GLYR1, Cytokine-like nuclear factor N-PAC in Equus caballus

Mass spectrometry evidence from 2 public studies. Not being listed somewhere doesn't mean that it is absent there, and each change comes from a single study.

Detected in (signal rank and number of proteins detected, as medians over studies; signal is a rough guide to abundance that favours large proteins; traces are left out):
  articular cartilage | no. 1100 of 3000 (1 study)
  superficial digital flexor tendon | no. 1700 of 4600 (1 study)
  deep digital flexor tendon | no. 1800 of 3900 (1 study)
  common digital extensor tendon | no. 1900 of 3800 (1 study)